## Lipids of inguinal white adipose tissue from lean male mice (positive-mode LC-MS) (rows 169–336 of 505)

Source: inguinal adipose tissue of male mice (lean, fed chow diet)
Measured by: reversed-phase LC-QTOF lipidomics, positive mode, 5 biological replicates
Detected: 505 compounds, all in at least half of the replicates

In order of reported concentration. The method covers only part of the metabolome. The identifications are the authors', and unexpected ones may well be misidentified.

TG 45:2
TG 18:2_18:2_24:1
TG 61:4
TG 10:0_15:0_18:2
TG 56:6
TG 42:4
TG 51:1
OxTG 18:2_18:2_18:2;Ke or Epoxy
TG 59:3
TG 60:5
TG 52:8
TG 18:2_18:2_23:0
TG 45:4
TG 43:3
TG O-16:0_18:1_18:2
TG 58:6
DG 16:0_16:1
TG 18:1_20:1_22:4
TG 60:2
TG 43:1
TG 56:5
TG 15:0_17:1_17:1
TG 54:1
TG 43:4
OxTG 18:2_18:3_18:1;OOH
TG 16:0_17:1_22:6
TG 61:2
TG 48:2
TG 12:0_14:0_16:0
TG 50:6
OxTG 16:0_16:1_18:2;OOH
TG 59:8
TG 52:6
TG 52:5
TG O-16:0_16:0_18:2
OxTG 16:1_18:2_18:2;OOH
OxTG 16:0_16:0_18:1;OH
TG 47:3
TG 48:6
25-Hydroxyvitamin D3
TG 16:0_16:0_8:0
SM 18:1;O2/16:0
TG 49:1
TG 47:2
TG 56:1
TG 18:1_20:2_22:6
TG 18:2_20:4_22:6
TG 61:8
TG 45:1
TG 63:7
TG 15:0_16:0_16:0
TG 54:6
TG 57:7
TG 40:4
TG 49:3
TG O-16:0_16:0_22:6
TG 61:9
TG O-18:1_18:1_18:2
TG 12:0_18:3_20:4
SM 18:1;O2/24:1
TG 62:3
TG O-16:1_18:1_18:2
TG 18:1_20:1_22:6
TG 41:1
TG 18:2_18:2_26:0
TG 51:7
TG 16:0_16:0_17:0
DG 14:0_18:2
TG 63:3
TG 10:0_16:0_17:1
TG 53:0
TG 18:1_18:2_26:0
TG 17:1_18:1_22:6
OxTG 18:1_18:2_18:3;Ke or Epoxy
TG 63:6
TG 63:10
OxTG 14:0_18:2_18:2;OOH
TG 63:9
DG 16:0_16:0
TG 44:2
TG 47:5
DG 20:1_18:2
TG 63:4
DG 42:10
TG 60:1
TG 42:2
DG 16:0_22:6
TG 62:6
TG 48:1
TG O-16:0_16:1_18:2
TG 47:1
DG 18:2_18:3
TG 18:1_18:2_25:0
TG 59:1
TG 62:7
TG 51:0
TG 62:5
TG 46:3
SM 18:1;O2/22:0
TG 18:2_18:2_25:0
TG 46:2
TG 62:2
LPC 16:0
TG 52:1
TG 41:0
DG 18:1_20:4
TG 57:0
TG 18:1_20:4_22:6
TG 63:8
TG 14:0_15:0_16:1
CoQ9
TG 63:2
SM 18:1;O2/18:0
DG 18:0_20:4
TG 44:4
TG 57:9
TG 44:1
DG 16:0_20:4
TG 61:1
TG 42:1
TG 10:0_8:0_8:0
DG 16:1_18:3
Cholesterol
TG 62:8
TG 49:2
DG 18:1_20:1
HexCer 18:1;O2/24:0
LPC 18:0
TG 64:3
TG 65:3
TG 49:0
TG 46:4
DG 17:1_18:1
SM 18:1;O2/24:0
TG 43:0
TG 65:4
DG 38:5
TG 59:0
TG 46:1
DG 18:2_20:4
OxTG 18:2_18:2_18:2;OOHOOH
SM 18:1;O2/20:0
TG 50:8
DG 44:12
SM 18:1;O2/23:0
DG 17:1_18:2
SM 42:3;O2
TG 62:9
TG 40:0
TG 10:0_10:0_8:0
TG 47:0
TG 64:7
TG 60:0
TG 64:4
TG 64:2
DG 15:0_18:2
TG 65:2
DG 18:1_22:6
TG 64:6
TG 64:5
LPC 18:2
TG 64:10
HexCer 18:1;O2/24:0;O
TG 66:3
TG 66:4
HexCer 18:1;O2/24:1
CE 15:0
DG 16:0_17:1